Title: SLK19 – Kinetochore protein SLK19 in Saccharomyces cerevisiae

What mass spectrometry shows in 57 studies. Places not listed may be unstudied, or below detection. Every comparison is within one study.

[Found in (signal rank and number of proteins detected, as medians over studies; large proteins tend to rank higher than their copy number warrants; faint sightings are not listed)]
meiotic cells  rank 620 of 2600 (1 study)
cultured cells  rank 1600 of 3600 (46 studies, middle half 1300 to 2000)

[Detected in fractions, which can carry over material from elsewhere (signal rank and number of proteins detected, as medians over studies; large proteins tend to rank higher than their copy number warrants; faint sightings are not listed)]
cultured cells, nucleus  rank 520 of 3400 (1 study)
cultured cells, chromatin  rank 680 of 4600 (1 study)

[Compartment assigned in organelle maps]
nucleus  yeast cells

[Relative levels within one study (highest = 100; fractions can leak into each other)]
fractions of cultured cells: whole 100, crude membranes 61, ER membranes, Rtn1 immunoisolation 16, carbonate-washed membranes 14
fractions of cultured cells: 100 kDa filter retentate 100, 50 kDa filter retentate 76, 30 kDa filter retentate 28

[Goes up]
whi2 deletion vs wild type — Saccharomyces cerevisiae P1 strain colonies grown 4 days on GMA medium — 1.7× (n=3)
psr1 psr2 double deletion vs wild type — Saccharomyces cerevisiae P1 strain colonies grown 4 days on GMA medium — 2.2× (n=3)
5 h vs 0 h in sporulation medium — diploid SK1 budding yeast cells — 1.8× (n=3)
10 h vs 0 h in sporulation medium — diploid SK1 budding yeast cells — 1.7× (n=3)
oleate vs glucose as carbon source — whole cells of Saccharomyces cerevisiae strain BY4741 — 1.8× (n=4)
prior heat shock vs no heat shock, 1 h glucose starvation — haploid Saccharomyces cerevisiae cells grown in SCD medium — 2× (n=4)

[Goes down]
Zeocin vs untreated, in wild-type cells — chromatin fraction of alpha-factor G1-arrested Saccharomyces cerevisiae cells — 1.5× (n=3)
PAN3 deletion vs wild type — Saccharomyces cerevisiae cells — 1.7× (n=4)

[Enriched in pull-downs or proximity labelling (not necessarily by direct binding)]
eGFP-Atg8 pull-down vs untagged control — anti-GFP pull-downs from rapamycin-treated Saccharomyces cerevisiae cells — 3.2× (n=4)
Tpk1-TurboID pull-down vs wild type without TurboID — streptavidin pull-downs from Saccharomyces cerevisiae cells — 3.5× (n=2)
Tpk2-TurboID pull-down vs wild type without TurboID — streptavidin pull-downs from Saccharomyces cerevisiae cells — 3.9× (n=2)

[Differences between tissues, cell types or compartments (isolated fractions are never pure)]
Elo3-isolated ER membranes vs whole cell lysate — Saccharomyces cerevisiae cells expressing Elo3 bait grown in SCD complete medium — 4.7× lower (n=3)
Rtn1-isolated ER membranes vs whole cell lysate — Saccharomyces cerevisiae cells expressing Rtn1 bait grown in SCD complete medium — 4.6× lower (n=3)

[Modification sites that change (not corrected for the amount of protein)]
S128 phosphorylation (Q08581): starvation vs exponential growth — Saccharomyces cerevisiae BY4741 cells — quantified only in Exponential (n=2)
S189 phosphorylation (Q08581): nitrogen starvation vs exponential growth, wild type — Saccharomyces cerevisiae wild-type cells grown in synthetic dextrose complete medium — 1.5× higher (n=6)
S216 phosphorylation (Q08581): nocodazole mitotic arrest (90 min) vs early S-phase (30 min) after release from G1 — W303 Saccharomyces cerevisiae cells synchronized in G1 with alpha factor and released — 1.7× higher (n=3)
S216 phosphorylation (Q08581): 8 days of starvation vs exponential growth, both untreated — Saccharomyces cerevisiae cells grown in SD medium — quantified only in exponential untreated (n=3)
S216 phosphorylation (Q08581): heat shock vs exponential growth, both untreated — Saccharomyces cerevisiae cells grown in SD medium — 2.5× lower (n=3)
S216 phosphorylation (Q08581): nitrogen starvation vs exponential growth, wild type — Saccharomyces cerevisiae wild-type cells grown in synthetic dextrose complete medium — 1.6× lower (n=6)
S216 phosphorylation (Q08581): starvation vs exponential growth — Saccharomyces cerevisiae BY4741 cells — quantified only in Exponential (n=2)
S279 phosphorylation (Q08581): nitrogen starvation vs exponential growth, wild type — Saccharomyces cerevisiae wild-type cells grown in synthetic dextrose complete medium — 1.7× lower (n=6)
S283 phosphorylation (Q08581): nitrogen starvation vs exponential growth, wild type — Saccharomyces cerevisiae wild-type cells grown in synthetic dextrose complete medium — 1.5× higher (n=6)
S285 phosphorylation (Q08581): nocodazole mitotic arrest (90 min) vs early S-phase (30 min) after release from G1 — W303 Saccharomyces cerevisiae cells synchronized in G1 with alpha factor and released — 1.8× higher (n=3)
S72 phosphorylation (Q08581): nocodazole mitotic arrest (90 min) vs early S-phase (30 min) after release from G1 — W303 Saccharomyces cerevisiae cells synchronized in G1 with alpha factor and released — 3.8× higher (n=3)
S72 phosphorylation (Q08581): nitrogen starvation vs exponential growth, wild type — Saccharomyces cerevisiae wild-type cells grown in synthetic dextrose complete medium — 1.6× lower (n=6)
T221 phosphorylation (Q08581): nitrogen starvation vs exponential growth, wild type — Saccharomyces cerevisiae wild-type cells grown in synthetic dextrose complete medium — 1.8× lower (n=6)
T265 phosphorylation (Q08581): rapamycin for 1 h vs untreated, in npr1 deletion cells — Saccharomyces cerevisiae cells grown in synthetic dextrose complete medium — 1.9× lower (n=3)
T265 phosphorylation (Q08581): nocodazole mitotic arrest (90 min) vs early S-phase (30 min) after release from G1 — W303 Saccharomyces cerevisiae cells synchronized in G1 with alpha factor and released — 3.1× higher (n=3)
T265 phosphorylation (Q08581): nitrogen starvation vs exponential growth, wild type — Saccharomyces cerevisiae wild-type cells grown in synthetic dextrose complete medium — 2.6× lower (n=6)
T265 phosphorylation (Q08581): starvation vs exponential growth — Saccharomyces cerevisiae BY4741 cells — quantified only in Exponential (n=2)
T6 phosphorylation (Q08581): nitrogen starvation vs exponential growth, wild type — Saccharomyces cerevisiae wild-type cells grown in synthetic dextrose complete medium — 1.7× lower (n=6)
T7 phosphorylation (Q08581): nitrogen starvation vs exponential growth, wild type — Saccharomyces cerevisiae wild-type cells grown in synthetic dextrose complete medium — 1.6× lower (n=6)